## Brugia malayi Bm13727 (Superoxide dismutase)

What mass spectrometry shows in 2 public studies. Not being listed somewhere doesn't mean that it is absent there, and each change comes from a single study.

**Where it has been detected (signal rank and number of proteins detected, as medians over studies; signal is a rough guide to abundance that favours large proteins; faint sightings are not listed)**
- adult male worm (Brugia malayi with Wolbachia endosymbiont of Brugia malayi)  #130 of 700 (1 study)
- adult female worm (Brugia malayi with Wolbachia endosymbiont of Brugia malayi)  #310 of 670 (1 study)
- microfilariae (Brugia malayi with Wolbachia endosymbiont of Brugia malayi)  #610 of 1200 (1 study)

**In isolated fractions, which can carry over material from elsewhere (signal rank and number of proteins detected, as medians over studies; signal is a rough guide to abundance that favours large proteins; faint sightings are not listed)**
- adult worm surface, surface-released proteins (Brugia malayi with Wolbachia endosymbiont of Brugia malayi)  #25 of 280 (1 study)
- adult female worm, membranes (Brugia malayi with Wolbachia endosymbiont of Brugia malayi)  #63 of 630 (1 study)